TRAPPC4 Trafficking protein particle complex subunit 4 in Homo sapiens (entries 1 to 263 of 526)

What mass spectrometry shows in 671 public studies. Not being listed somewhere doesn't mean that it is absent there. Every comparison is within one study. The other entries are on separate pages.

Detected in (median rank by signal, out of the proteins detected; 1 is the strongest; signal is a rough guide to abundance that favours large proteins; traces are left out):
iPSC-derived dopaminergic neurons	no. 970 of 8800 (1 study)
cardiac organoids	no. 980 of 6600 (1 study)
head and neck squamous cell carcinoma tumor	no. 1600 of 9200 (1 study)
germinal vesicle oocytes	no. 1300 of 6000 (1 study)
patient-derived tumoroids	no. 1400 of 6600 (1 study)
vertebra bone marrow	no. 1400 of 5400 (1 study)
trophectoderm-like cells	no. 1800 of 8600 (1 study)
bone marrow mesenchymal progenitor cells	no. 1200 of 3500 (1 study)
medulla oblongata	no. 1100 of 2900 (1 study)
bronchoalveolar lavage fluid	no. 1400 of 4600 (1 study)
2-cell embryo	no. 1600 of 6100 (1 study)
limbal epithelial stem cells	no. 1300 of 4100 (1 study)
lymphoma cell lines	no. 2100 of 9100 (1 study)
rectal cancer	no. 1400 of 4000 (1 study)
lung adenocarcinoma cells	no. 1800 of 7100 (2 studies, 1200 to 2400)
T47D cells	no. 1600 of 5200 (6 studies, 1000 to 2300)
pancreatic islets	no. 1800 of 6900 (1 study)
MV4-11 cells	no. 1900 of 7000 (4 studies, 1700 to 4000)
HCC1937 cells	no. 1400 of 4100 (1 study)
prostate cancer cells	no. 1900 of 7100 (3 studies, 990 to 3000)
skeletal muscle fibers	no. 1300 of 3200 (1 study)
H460 cells	no. 1800 of 6500 (1 study)
leukemic stem/progenitor cells	no. 2100 of 7800 (1 study)
cervical squamous cell carcinoma cells	no. 1800 of 6300 (1 study)
mobilized peripheral blood CD34+ cells	no. 2100 of 8300 (1 study)
PeTa cells	no. 1400 of 3700 (1 study)
pelvis bone marrow	no. 1800 of 5500 (1 study)
T24 cells	no. 1900 of 6100 (2 studies, 1100 to 2700)
medulloblastoma tumor	no. 2200 of 8300 (1 study)
skin organoid epidermis	no. 2100 of 7100 (1 study)
LS174T cells	no. 1900 of 6000 (1 study)
DKFZ-BT40 cells	no. 1900 of 5600 (1 study)
pleura	no. 1900 of 5500 (1 study)
neutrophils	no. 1800 of 5000 (1 study)
NCI-H660 cells	no. 2500 of 9500 (1 study)
hepatocyte-like cells	no. 1500 of 3300 (1 study)
craniopharyngioma	no. 1500 of 3600 (1 study)
brain	no. 1800 of 5100 (3 studies, 1700 to 2800)
blood platelets	no. 1700 of 4100 (1 study)
PC-3 cells	no. 2200 of 7200 (6 studies, 1800 to 3600)
hepatic progenitor cells	no. 1500 of 3400 (1 study)
BT-474 cells	no. 2000 of 5800 (4 studies, 1400 to 3100)
IMR-90 cells	no. 2300 of 7500 (1 study)
iPSC-derived endothelial cells	no. 2200 of 6700 (1 study)
Hs 578T cells	no. 2000 of 5500 (1 study)
Ramos cells	no. 2000 of 5500 (4 studies, 1700 to 3200)
LNCaP cells	no. 2200 of 6400 (4 studies, 2100 to 2600)
HPAC cells	no. 2100 of 6100 (1 study)
MCF7 and T47D cells	no. 2300 of 7400 (1 study)
CD8+ CAR-T cells	no. 2200 of 6400 (1 study)
Flp-In 293 cells	no. 2400 of 7700 (1 study)
placenta barrier model	no. 2300 of 7000 (1 study)
iPSC-derived midbrain dopaminergic neurons	no. 2300 of 6800 (2 studies, 2200 to 2400)
LX-2 cells	no. 2400 of 7300 (2 studies, 2300 to 2500)
DU145 cells	no. 2200 of 6200 (2 studies, 1800 to 2600)
AGS cells	no. 2000 of 5300 (3 studies, 1900 to 2400)
Huh1 cells	no. 2100 of 5900 (2 studies, 2100 to 2200)
H1792 cells	no. 1500 of 2900 (1 study)
HCT-15 cells	no. 2100 of 5400 (1 study)
colon goblet cells	no. 2300 of 6800 (1 study)
tonsil	no. 2000 of 5000 (1 study)
carotid atherosclerotic plaque	no. 1900 of 4400 (1 study)
epidermis	no. 1400 of 2400 (2 studies)
iPSC-derived neuronal cells	no. 2500 of 7600 (1 study)
epidermis of skin equivalent	no. 1700 of 3700 (1 study)
brainstem	no. 1800 of 4000 (1 study)
telencephalic organoids	no. 2200 of 5900 (1 study)
neural stem cells	no. 2600 of 8400 (2 studies, 1500 to 3700)
monocyte-derived macrophages	no. 2200 of 5700 (6 studies, 1500 to 3800)
A2780 cells	no. 2500 of 7600 (2 studies, 2400 to 2600)
22Rv1 cells	no. 2300 of 6300 (4 studies, 1600 to 4600)
macrophages	no. 1700 of 3600 (2 studies, 1700 to 1800)
sputum	no. 1500 of 2600 (1 study)
kidney	no. 1900 of 4200 (2 studies, 1500 to 2200)
DKFZ-BT66 cells	no. 2200 of 5700 (1 study)
AsPC-1 cells	no. 2400 of 6700 (1 study)
choroid plexus organoids	no. 2300 of 6300 (1 study)
blood neutrophils	no. 1900 of 4000 (6 studies, 1700 to 2200)
cerebral cortex	no. 2200 of 5500 (4 studies, 1500 to 3500)
adrenal gland	no. 2400 of 6900 (2 studies, 1900 to 3000)
induced regulatory T cells	no. 1700 of 3500 (1 study)
glioblastoma cells	no. 2500 of 7200 (3 studies, 2100 to 3400)
UM-UC-3 cells	no. 2100 of 5200 (1 study)
skull bone marrow	no. 2000 of 4300 (1 study)
iPSC-derived microglia	no. 2400 of 6500 (3 studies, 2000 to 2500)
jejunal enterocytes	no. 2300 of 6200 (1 study)
lung	no. 2600 of 7300 (4 studies, 2100 to 4700)
iPSC-derived macrophages	no. 2500 of 7200 (2 studies, 2300 to 2800)
CD8+ T cell clones	no. 1600 of 2800 (1 study)
coronary artery endothelial cells	no. 2100 of 4800 (2 studies, 1700 to 2400)
GP2d cells	no. 2400 of 6200 (1 study)
NCI-H23 cells	no. 2200 of 5400 (2 studies, 1400 to 3100)
oocytes	no. 1300 of 1900 (1 study)
temporal cortex	no. 2100 of 4800 (2 studies, 1500 to 2700)
induced neurons	no. 2600 of 7600 (3 studies, 2000 to 4000)
HAP1 cells	no. 2600 of 7100 (10 studies, middle half 2100 to 3200)
lentoid bodies	no. 2800 of 8700 (1 study)
hTERT RPE-1 cells	no. 2600 of 7100 (3 studies, 2500 to 3300)
pancreatic stellate cells	no. 2000 of 4200 (1 study)
MM.1S cells	no. 2600 of 6900 (4 studies, 1500 to 2700)
LS1034 cells	no. 2700 of 7900 (1 study)
interventricular septum	no. 2300 of 5400 (1 study)
Panc 10.05 cells	no. 2300 of 5500 (1 study)
colorectal tumor	no. 2800 of 8000 (2 studies, 2700 to 2800)
triple-negative breast cancer cells	no. 1500 of 2300 (1 study)
cholangiocytes	no. 2700 of 7500 (1 study)
HUVEC	no. 2700 of 7300 (4 studies, 2200 to 3200)
Jurkat cells	no. 2500 of 6700 (12 studies, middle half 1900 to 2800)
THP-1 macrophages (Homo sapiens with Vaccinia virus)	no. 2700 of 7200 (1 study)
pheochromocytoma cells	no. 1900 of 3600 (1 study)
valve interstitial cells	no. 2700 of 7600 (1 study)
HL-60 cells	no. 2300 of 5600 (2 studies, 2100 to 2500)
SW1463 cells	no. 2900 of 8600 (1 study)
skin tumor	no. 2500 of 6500 (1 study)
exocrine pancreas	no. 2400 of 5800 (2 studies, 2300 to 2500)
HMC3 cells	no. 2800 of 8200 (1 study)
induced pluripotent stem cells	no. 2800 of 7800 (13 studies, middle half 2500 to 3500)
HFFF-TERT fibroblasts (Homo sapiens with human cytomegalovirus)	no. 2400 of 5800 (1 study)
HT-1080 cells	no. 2600 of 6600 (4 studies, 2100 to 3300)
cerebellum	no. 1900 of 3700 (1 study)
cerebral organoids	no. 2500 of 6500 (6 studies, 2200 to 3700)
double-positive cells	no. 2400 of 5800 (1 study)
cancer-associated fibroblasts	no. 2600 of 6700 (2 studies)
dental pulp stem cells	no. 2100 of 4400 (1 study)
BJ fibroblasts	no. 1600 of 2500 (1 study)
T cells	no. 1900 of 3500 (4 studies, 1700 to 2300)
pancreas	no. 2500 of 6300 (2 studies, 2500 to 2600)
KM12C cells	no. 2600 of 6800 (1 study)
SNU-387 cells	no. 2600 of 6300 (2 studies, 2500 to 2600)
microglia	no. 2700 of 7200 (1 study)
frontal cortex	no. 2400 of 5500 (2 studies, 2000 to 2800)
neurons	no. 2400 of 5800 (1 study)
memory T cells	no. 2400 of 5500 (1 study)
peripheral blood mononuclear cells	no. 2500 of 6100 (4 studies, 2000 to 2800)
chronic lymphocytic leukemia cells	no. 2100 of 4000 (2 studies, 1800 to 2300)
nasal mucosa	no. 2000 of 4000 (1 study)
cardiac endothelial cells	no. 3000 of 8400 (1 study)
umbilical vein endothelial cells	no. 2600 of 6200 (2 studies, 2100 to 3000)
DLD-1 cells	no. 2600 of 6600 (5 studies, 1900 to 4000)
RERF-LC-KJ cells	no. 1900 of 3300 (1 study)
BJ-5ta cells	no. 2600 of 6400 (1 study)
HMy2.C1R cells	no. 2900 of 7700 (1 study)
medulloblastoma	no. 2900 of 7700 (2 studies, 2200 to 3600)
MCF-7 cells	no. 2700 of 6700 (18 studies, middle half 2200 to 3000)
T-ALL cells	no. 2900 of 7500 (1 study)
BT-549 cells	no. 2800 of 7000 (3 studies, 1700 to 4400)
pelvis	no. 2500 of 5400 (1 study)
bone marrow mesenchymal stem cells	no. 2500 of 5500 (2 studies, 2300 to 2700)
substantia nigra	no. 2400 of 5000 (2 studies, 1900 to 2800)
bone marrow stromal stem cells	no. 2000 of 3700 (1 study)
white matter	no. 2800 of 6900 (1 study)
naive T cells	no. 2500 of 5400 (1 study)
sensorimotor cortex	no. 1900 of 3200 (1 study)
melanoma	no. 2900 of 7300 (3 studies, 1600 to 3700)
activated CD4+ T cells	no. 2000 of 3400 (1 study)
K562 cells	no. 2800 of 6900 (19 studies, middle half 2300 to 3200)
ARPE-19 cells	no. 2800 of 6600 (2 studies, 2300 to 3200)
SK-OV-3 cells	no. 2400 of 4800 (1 study)
prefrontal cortex	no. 3200 of 8500 (1 study)
LP-1 cells	no. 3100 of 8100 (1 study)
middle temporal gyrus	no. 2000 of 3200 (1 study)
olfactory bulb	no. 2000 of 3300 (1 study)
neural progenitor cells	no. 2900 of 7300 (3 studies, 2400 to 3100)
perirhinal cortex	no. 2400 of 4900 (1 study)
colon organoids	no. 3000 of 7500 (1 study)
liver endothelial cells	no. 3200 of 8400 (1 study)
hepatocytes	no. 2100 of 3500 (1 study)
liver metastasis	no. 2900 of 7000 (1 study)
Calu-3 cells (Homo sapiens with Severe acute respiratory syndrome coronavirus 2)	no. 3000 of 7400 (3 studies, 2700 to 4400)
intestinal organoid monolayers (Homo sapiens with microbial community)	no. 2800 of 6300 (1 study)
myotubes	no. 2400 of 4800 (1 study)
H1299 cells	no. 3000 of 7500 (2 studies, 3000 to 3100)
HFFF-TERT fibroblasts (Homo sapiens with Human betaherpesvirus 5)	no. 2800 of 6200 (1 study)
temporal artery	no. 2300 of 4200 (1 study)
HEK293T cells	no. 2900 of 7000 (22 studies, middle half 2200 to 3400)
vertebra	no. 2600 of 5700 (1 study)
subcutaneous adipose tissue	no. 2400 of 4800 (2 studies, 2000 to 2900)
HEK293 cells	no. 3000 of 7200 (24 studies, middle half 2600 to 3900)
CD4+ CAR-T cells	no. 2500 of 5100 (1 study)
iPSC-derived neurons	no. 2900 of 6900 (5 studies, 1700 to 3400)
OCI-Ly1 cells	no. 3100 of 7900 (1 study)
skeletal muscle	no. 2500 of 4900 (2 studies, 1900 to 3000)
TIG-3 cells	no. 2900 of 6700 (1 study)
blood outgrowth endothelial cells	no. 3200 of 8300 (1 study)
entorhinal cortex	no. 2500 of 4800 (1 study)
HEK293 Flp-In cells	no. 3200 of 8400 (1 study)
iPSC-derived neural cells	no. 3200 of 8300 (1 study)
premotor cortex	no. 2200 of 3700 (1 study)
lung microvascular endothelial cells	no. 2400 of 4600 (1 study)
THP-1 macrophages	no. 2600 of 5500 (7 studies, 2000 to 3200)
PSN1 cells	no. 3400 of 8900 (1 study)
MIA PaCa-2 cells	no. 2900 of 6500 (6 studies, 1900 to 3800)
HEK293A cells	no. 2400 of 4400 (1 study)
dermal fibroblasts	no. 2800 of 6100 (4 studies, 2300 to 3200)
KM12SM cells	no. 2900 of 6700 (1 study)
TEX cells	no. 2900 of 6800 (1 study)
dentate gyrus	no. 2500 of 4900 (1 study)
Burkitt lymphoma tumor	no. 2500 of 4900 (1 study)
HepG2 cells	no. 3000 of 7200 (15 studies, middle half 2500 to 3300)
MDA-MB-231-LM2 cells	no. 2700 of 5600 (1 study)
trophoblast stem cells	no. 2600 of 5200 (2 studies, 2400 to 2900)
CD4+ T cells	no. 3200 of 7700 (2 studies, 2400 to 4000)
platelets	no. 2200 of 3500 (3 studies, 2000 to 2500)
AML cells	no. 2800 of 5800 (4 studies, 2400 to 3500)
monocytes	no. 1900 of 2800 (1 study)
teratoma	no. 2100 of 3400 (1 study)
pancreatic tumor	no. 3300 of 8200 (2 studies, 2300 to 4300)
SK-N-BE(2) cells	no. 3000 of 6800 (2 studies, 2300 to 3700)
embryonic stem cells	no. 3100 of 7200 (5 studies, 2600 to 4100)
NCI-H2030 cells	no. 3200 of 7900 (1 study)
foreskin fibroblasts	no. 3100 of 7200 (1 study)
U2OS cells	no. 3100 of 7400 (9 studies, middle half 2800 to 3600)
MDA-MB-415 cells	no. 2300 of 4000 (1 study)
SW480 cells	no. 3300 of 7900 (5 studies, 2400 to 3800)
skin fibroblasts	no. 2600 of 5100 (2 studies, 2300 to 3000)
cultured cancer cells	no. 3400 of 8300 (1 study)
articular chondrocytes	no. 3100 of 7200 (1 study)
cardiac fibroblasts	no. 2300 of 3900 (1 study)
endothelial colony forming cells	no. 3400 of 8300 (1 study)
SaOS-2 cells	no. 3100 of 7000 (1 study)
brain microvascular endothelial cells	no. 2700 of 5300 (3 studies, 2000 to 3000)
kidney tubulointerstitium	no. 3100 of 6800 (1 study)
diffuse intrinsic pontine glioma cells	no. 2400 of 4100 (1 study)
Purkinje cells	no. 2200 of 3400 (1 study)
A549 cells (Homo sapiens with Influenza A virus)	no. 3500 of 8600 (3 studies, 2500 to 3800)
sperm	no. 2600 of 5000 (5 studies, 1400 to 3200)
293T cells	no. 3300 of 7600 (1 study)
glioma stem cells	no. 3500 of 8500 (2 studies, 3400 to 3500)
hESC-derived organoids	no. 3200 of 7200 (1 study)
left ventricle	no. 3100 of 6700 (2 studies, 3000 to 3100)
jejunal enteroids	no. 3100 of 6700 (1 study)
OPM-2 cells	no. 3400 of 8100 (1 study)
MelJuSo cells	no. 3100 of 6700 (1 study)
dermal microvascular endothelial cells	no. 3100 of 6700 (2 studies)
HCT116 cells	no. 3200 of 7200 (13 studies, middle half 3000 to 3900)
HFFF2 cells (Homo sapiens with Human betaherpesvirus 5)	no. 3100 of 6800 (1 study)
gingival fibroblasts (Homo sapiens with Human alphaherpesvirus 1)	no. 2700 of 5200 (1 study)
MDA-MB-231 cells	no. 2800 of 5700 (19 studies, middle half 2500 to 3200)
NB1 cells	no. 3500 of 8300 (2 studies, 3100 to 3900)
hepatic stellate cells	no. 3000 of 6400 (1 study)
293T cells (Homo sapiens with Severe acute respiratory syndrome coronavirus 2)	no. 3300 of 7600 (1 study)
MAST109 cells	no. 3500 of 8700 (1 study)
stratum corneum	no. 2300 of 3500 (1 study)
VCaP cells	no. 3000 of 6300 (2 studies)
DAOY cells	no. 2900 of 5900 (2 studies, 2500 to 3300)
mature monocyte-derived dendritic cells (Homo sapiens with human herpesvirus 2)	no. 2400 of 3800 (1 study)
SNU-C5 cells (Homo sapiens with Escherichia coli)	no. 3600 of 9100 (1 study)
coronary artery smooth muscle cells	no. 2400 of 4000 (1 study)
iPSC-derived cardiomyocytes	no. 3600 of 8800 (2 studies, 3100 to 4000)
lung endothelial cells	no. 3500 of 8500 (1 study)
WM239A cells	no. 3200 of 7200 (1 study)
NCI-H1975 cells	no. 3400 of 7900 (1 study)
kidney tubular epithelial cells	no. 3700 of 9200 (1 study)
GAMG cells	no. 3200 of 7000 (2 studies, 2900 to 3500)
Mast97 cells	no. 3600 of 8700 (1 study)
COR-L24 cells	no. 3500 of 8500 (1 study)
cancer cell lines	no. 3200 of 6900 (2 studies, 2300 to 4100)
osteoblasts	no. 3300 of 7100 (1 study)
MCF10A cells	no. 3300 of 7200 (5 studies, 2600 to 3900)
THP-1 cells	no. 3000 of 6000 (9 studies, middle half 2500 to 3200)
A549 cells	no. 3300 of 7300 (18 studies, middle half 3000 to 3700)
CA1 region of hippocampus	no. 2800 of 5300 (1 study)
brain endothelial cells	no. 3600 of 8500 (1 study)